# INTS5 (Integrator complex subunit 5) in Homo sapiens [Q6P9B9] (entries 1 to 192 of 384)

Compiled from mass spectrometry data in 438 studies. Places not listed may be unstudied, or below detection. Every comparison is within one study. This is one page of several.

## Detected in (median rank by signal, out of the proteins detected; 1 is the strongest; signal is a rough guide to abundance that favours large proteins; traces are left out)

melanoma cells [rank 1200 of 7400 (1 study)]
D283 Med cells [rank 1500 of 9600 (1 study)]
KYSE-270 cells [rank 1600 of 8300 (1 study)]
peripheral blood AML blasts [rank 1400 of 5500 (1 study)]
HBLAK cells [rank 1100 of 2400 (1 study)]
SU.86.86 cells [rank 2200 of 7900 (1 study)]
K029A cells [rank 2100 of 6600 (1 study)]
hESC-derived organoids [rank 2300 of 7200 (1 study)]
Flp-In T-REx 293 cells [rank 2500 of 8300 (1 study)]
COR-L24 cells [rank 2600 of 8500 (1 study)]
Merkel cell carcinoma xenograft tumor (Homo sapiens with Mus musculus) [rank 2900 of 11000 (1 study)]
NCI-H660 cells [rank 2800 of 9500 (1 study)]
jejunal enteroids [rank 2400 of 6700 (1 study)]
CD4+ T cells [rank 2600 of 7700 (2 studies, 1900 to 3300)]
Ewing sarcoma xenograft tumors (Homo sapiens with Mus musculus) [rank 2200 of 5600 (1 study)]
cultured cancer cells [rank 2700 of 8300 (1 study)]
KM12 cells [rank 2500 of 6700 (1 study)]
AML blasts [rank 2300 of 5800 (2 studies, 1800 to 2800)]
MelJuSo cells [rank 2500 of 6700 (1 study)]
ML-2 cells [rank 2300 of 5800 (1 study)]
HL-60 cells [rank 2300 of 5700 (3 studies, 2300 to 2900)]
medulloblastoma tumor [rank 2800 of 8300 (1 study)]
PEO1 cells [rank 2500 of 6300 (1 study)]
VM-Cub-1 cells [rank 1500 of 2400 (1 study)]
ME-1 cells [rank 2400 of 5800 (1 study)]
liver sinusoidal endothelial cells [rank 2600 of 6800 (1 study)]
LGG275 astrocytoma cells [rank 2400 of 5300 (1 study)]
naive T cells [rank 2400 of 5400 (1 study)]
SIG-M5 cells [rank 2500 of 5800 (1 study)]
TT cells [rank 3000 of 8100 (1 study)]
peripheral blood leukocytes [rank 2100 of 4100 (1 study)]
Kasumi-1 cells [rank 2400 of 5200 (2 studies, 2400 to 2500)]
pancreatic cancer cells [rank 2700 of 6300 (3 studies, 2200 to 4200)]
OE33 cells [rank 2500 of 5500 (1 study)]
H4 cells [rank 2500 of 5100 (1 study)]
colorectal cancer organoids [rank 2800 of 6300 (2 studies, 2000 to 3500)]
SaOS-2 cells [rank 2600 of 5400 (2 studies, 2400 to 2700)]
cancer cell lines [rank 2900 of 6900 (2 studies, 2600 to 3300)]
brain endothelial cells [rank 3200 of 8500 (1 study)]
A2780 cells [rank 3100 of 7600 (2 studies, 2400 to 3800)]
EOL-1 cells [rank 2700 of 5900 (1 study)]
RH36 cells [rank 2300 of 4300 (1 study)]
MOLM-13 cells [rank 3100 of 7600 (2 studies, 2700 to 3400)]
LNCaP cells [rank 2900 of 6400 (4 studies, 2000 to 3700)]
AML cells [rank 2700 of 5800 (2 studies, 2200 to 3200)]
iPSC-derived cardiac cells [rank 3000 of 6800 (1 study)]
PL-21 cells [rank 2700 of 5700 (1 study)]
OCI-AML5 cells [rank 2800 of 5900 (1 study)]
RD cells [rank 3200 of 7700 (2 studies, 2700 to 3700)]
PLB-985 cells [rank 2800 of 5900 (1 study)]
NB4 cells [rank 2800 of 6000 (1 study)]
MCF-7 cells [rank 3000 of 6900 (16 studies, middle half 2700 to 3600)]
AsPC-1 cells [rank 3000 of 6700 (1 study)]
memory T cells [rank 2700 of 5500 (1 study)]
limbal epithelial stem cells [rank 2400 of 4100 (1 study)]
HT-1080 cells [rank 3300 of 8200 (3 studies, 980 to 4000)]
MKL-1 cells (Homo sapiens with Merkel cell polyomavirus) [rank 2300 of 3900 (1 study)]
N/TERT-1 keratinocytes [rank 3100 of 6900 (1 study)]
Mono-Mac-6 cells [rank 2900 of 6000 (1 study)]
SET-2 cells [rank 2900 of 5900 (1 study)]
iPSC-derived macrophages [rank 3600 of 9100 (1 study)]
UT-7 cells [rank 2900 of 5900 (1 study)]
OVCAR-3 cells [rank 3500 of 8700 (2 studies, 2700 to 4200)]
A549 cells (Homo sapiens with Human adenovirus C serotype 5) [rank 2800 of 5600 (1 study)]
1321N1 cells [rank 3900 of 11000 (1 study)]
UM-UC-3 cells [rank 2100 of 3100 (1 study)]
lymphoma cell lines [rank 3600 of 9100 (1 study)]
lentoid bodies [rank 3500 of 8700 (1 study)]
kidney endothelial cells [rank 3500 of 8500 (1 study)]
WaGa cells (Homo sapiens with Merkel cell polyomavirus) [rank 2400 of 4200 (1 study)]
DU145 cells [rank 2900 of 6000 (1 study)]
aortic endothelial cells [rank 3500 of 8600 (1 study)]
BxPC-3 cells [rank 2200 of 3400 (2 studies)]
SKM-1 cells [rank 2900 of 6000 (1 study)]
OCI-AML2 cells [rank 3000 of 6100 (1 study)]
endothelial colony forming cells [rank 3500 of 8300 (1 study)]
cancer-associated fibroblasts [rank 3100 of 6700 (2 studies, 3000 to 3300)]
lung endothelial cells [rank 3500 of 8500 (1 study)]
JeKo-1 cells [rank 2900 of 5500 (1 study)]
trophectoderm-like cells [rank 3600 of 8600 (1 study)]
KG-1a cells [rank 3000 of 6000 (1 study)]
SD-1 cells [rank 2900 of 5700 (1 study)]
SUM159PT cells [rank 3000 of 6000 (2 studies, 2200 to 3800)]
patient-derived tumoroids [rank 3200 of 6600 (1 study)]
low-grade serous ovarian cancer cells [rank 2300 of 3400 (1 study)]
A431 cells [rank 3500 of 8000 (2 studies, 2000 to 4900)]
SW1463 cells [rank 3600 of 8600 (1 study)]
Huh7 cells (Homo sapiens with Severe acute respiratory syndrome coronavirus 2) [rank 3400 of 7600 (1 study)]
A549-ACE2 cells (Homo sapiens with Severe acute respiratory syndrome coronavirus 2) [rank 3000 of 5700 (1 study)]
liver endothelial cells [rank 3600 of 8400 (1 study)]
HCCLM3 cells [rank 3000 of 5800 (1 study)]
22Rv1 cells [rank 3100 of 6300 (4 studies, 2900 to 4100)]
keratinocytes [rank 2500 of 4000 (1 study)]
medulloblastoma [rank 3500 of 7700 (2 studies, 2800 to 4200)]
OV231 cells [rank 3400 of 7200 (1 study)]
HEL92.1.7 cells [rank 3100 of 5800 (1 study)]
VCaP cells [rank 3200 of 6300 (2 studies, 2900 to 3400)]
OCI-AML3 cells [rank 2900 of 5200 (2 studies, 2700 to 3100)]
PSN1 cells [rank 3800 of 8900 (1 study)]
KG-1 cells [rank 3100 of 6000 (1 study)]
cardiac endothelial cells [rank 3700 of 8400 (1 study)]
iPSC-derived neurons [rank 3600 of 8200 (2 studies, 2600 to 4600)]
hCMEC/D3 cells [rank 3000 of 5500 (2 studies, 1200 to 4800)]
Huh7 cells (Homo sapiens with MERS coronavirus) [rank 3400 of 6900 (1 study)]
A549-ACE2 cells (Homo sapiens with Severe acute respiratory syndrome-related coronavirus) [rank 3100 of 5700 (1 study)]
A549-ACE2 cells [rank 3100 of 5700 (1 study)]
LS180 cells [rank 4200 of 11000 (1 study)]
IMR-90 cells [rank 3500 of 7500 (1 study)]
HSMM-C3 cells [rank 2600 of 4100 (1 study)]
iPSC-derived podocytes [rank 2400 of 3400 (1 study)]
RS4;11 cells [rank 3100 of 5800 (1 study)]
SK-N-BE(2) cells (Homo sapiens with Human alphaherpesvirus 3) [rank 3000 of 5600 (1 study)]
granulosa cells [rank 3100 of 5700 (1 study)]
HUVEC [rank 3800 of 8500 (3 studies, 3300 to 4200)]
colon cancer cells [rank 3200 of 6100 (1 study)]
peripheral blood mononuclear cells [rank 3200 of 5900 (2 studies, 2600 to 3800)]
MM.1S cells [rank 3200 of 5900 (5 studies, 580 to 3900)]
SW480 cells [rank 3600 of 7400 (6 studies, 2300 to 4500)]
cervical squamous cell carcinoma cells [rank 3300 of 6300 (1 study)]
fibroblasts [rank 3600 of 7600 (1 study)]
diffuse intrinsic pontine glioma cells [rank 2600 of 3800 (1 study)]
U937 cells [rank 3300 of 6100 (4 studies, 2900 to 3600)]
peripheral blood leukemia cells [rank 3100 of 5600 (3 studies, 2300 to 3200)]
Hep3B2.1-7 cells [rank 3400 of 6600 (1 study)]
MM6 cells [rank 3200 of 5900 (1 study)]
blood outgrowth endothelial cells [rank 3800 of 8300 (1 study)]
HCT116 cells [rank 3400 of 6700 (17 studies, middle half 2900 to 3800)]
OV81.2 cells [rank 3600 of 7200 (1 study)]
PC-3 cells [rank 3600 of 7200 (6 studies, 2700 to 4000)]
JJN-3 cells [rank 3900 of 8400 (1 study)]
hepatic stellate cells [rank 3400 of 6400 (1 study)]
breast tumor [rank 3200 of 5700 (2 studies, 2500 to 3900)]
293T cells [rank 3700 of 7600 (1 study)]
293T cells (Homo sapiens with Severe acute respiratory syndrome coronavirus 2) [rank 3700 of 7600 (1 study)]
HEK293T cells [rank 3600 of 7100 (20 studies, middle half 3300 to 4300)]
RKO cells [rank 3400 of 6300 (2 studies, 3000 to 3700)]
THP-1 cells [rank 3300 of 5900 (10 studies, middle half 2800 to 3800)]
H9 embryonic stem cells [rank 2900 of 4600 (1 study)]
DLD-1 cells [rank 4100 of 8900 (3 studies, 3300 to 4400)]
iPSC-derived neural cells [rank 3900 of 8300 (1 study)]
MDA-MB-468 cells [rank 4500 of 11000 (1 study)]
H460 cells [rank 3500 of 6500 (1 study)]
astrocytes (Homo sapiens with Human immunodeficiency virus 1 with Severe acute respiratory syndrome coronavirus 2) [rank 3200 of 5600 (1 study)]
induced pluripotent stem cells [rank 3800 of 7900 (11 studies, middle half 3100 to 4300)]
HT-29 cells [rank 4100 of 9100 (3 studies, 4000 to 4200)]
Jurkat cells [rank 3700 of 7500 (9 studies, middle half 3200 to 4200)]
pancreas [rank 3400 of 6200 (3 studies, 2800 to 3900)]
prostate cancer cells [rank 4300 of 9600 (1 study)]
pelvis bone marrow [rank 3200 of 5500 (1 study)]
induced neurons [rank 3800 of 7600 (3 studies, 3700 to 4700)]
K562 cells [rank 3600 of 7000 (14 studies, middle half 3200 to 4300)]
THP-1 macrophages [rank 3200 of 5500 (2 studies, 2900 to 3600)]
organotypic epidermis [rank 3600 of 6700 (1 study)]
HEK293T cells (Homo sapiens with Severe acute respiratory syndrome coronavirus 2) [rank 3100 of 5200 (1 study)]
skin tumor [rank 3500 of 6500 (1 study)]
Caco-2 cells [rank 3700 of 7400 (1 study)]
NT2-D1 cells [rank 3000 of 4800 (1 study)]
T cells [rank 3000 of 4600 (2 studies, 2200 to 3700)]
iPSC-derived endothelial cells [rank 3600 of 6700 (1 study)]
testis [rank 3300 of 5700 (1 study)]
cultured adipocytes [rank 3400 of 6000 (1 study)]
pericytes [rank 3500 of 6500 (1 study)]
iPSC-derived cardioids [rank 3000 of 4600 (1 study)]
iPSC-derived neuronal cells [rank 3800 of 7600 (1 study)]
SK-N-BE(2) cells [rank 3600 of 6600 (2 studies, 3000 to 4100)]
Caco-2 cells (Homo sapiens with Severe acute respiratory syndrome coronavirus 2) [rank 3800 of 7400 (1 study)]
CD8+ CAR-T cells [rank 3500 of 6400 (1 study)]
SH-SY5Y cells [rank 4100 of 8400 (9 studies, middle half 3500 to 4500)]
MEG-01 cells [rank 3800 of 7300 (2 studies, 3700 to 3900)]
143B cells [rank 3000 of 4500 (1 study)]
TIG-3 cells [rank 3600 of 6700 (1 study)]
OCI-Ly1 cells [rank 4000 of 7900 (1 study)]
EA.hy926 cells [rank 4000 of 7900 (2 studies, 3800 to 4200)]
foreskin fibroblasts [rank 4200 of 9000 (1 study)]
hTERT RPE-1 cells [rank 4000 of 7800 (2 studies, 3100 to 4900)]
DAOY cells [rank 3800 of 7000 (1 study)]
mesenchymal stem cells [rank 3800 of 7200 (2 studies, 2400 to 5200)]
astrocytes [rank 3400 of 5600 (1 study)]
HLE-B3 cells [rank 3100 of 4600 (1 study)]
SK-MEL-28 cells [rank 4700 of 11000 (1 study)]
HAP1 cells [rank 3800 of 7100 (8 studies, middle half 3600 to 4100)]
MDA-MB-231 cells [rank 3800 of 7100 (8 studies, middle half 3300 to 4200)]
astrocytes (Homo sapiens with Severe acute respiratory syndrome coronavirus 2) [rank 3400 of 5600 (1 study)]
LP-1 cells [rank 4100 of 8100 (1 study)]
neutrophils [rank 3200 of 5000 (1 study)]
CD4+ CAR-T cells [rank 3300 of 5100 (1 study)]
BT40 cells [rank 3100 of 4600 (1 study)]
BT-20 cells [rank 4100 of 8100 (1 study)]
A549 cells (Homo sapiens with Simian adenovirus Y25 with Severe acute respiratory syndrome coronavirus 2) [rank 3700 of 6400 (1 study)]
BT-474 cells [rank 3600 of 6100 (3 studies, 3300 to 3900)]
MEL202 R625G-DEG cells [rank 4100 of 7900 (1 study)]
colorectal tumor [rank 4100 of 8000 (2 studies, 2700 to 5600)]